== microtubule-associated protein (Tb927.9.2520) in Trypanosoma brucei ==

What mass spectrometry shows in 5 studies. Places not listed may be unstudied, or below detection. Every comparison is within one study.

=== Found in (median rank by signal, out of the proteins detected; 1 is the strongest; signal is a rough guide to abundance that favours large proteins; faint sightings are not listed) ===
  bloodstream form; rank 380 of 3900 (1 study)
  cultured cells; rank 420 of 3700 (4 studies, 280 to 1000)

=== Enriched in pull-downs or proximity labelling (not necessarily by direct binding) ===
  CARP3-BirA* proximity labelling vs control [streptavidin pull-downs from Trypanosoma brucei bloodstream forms]: quantified only in CARP3-BirA* (n=3)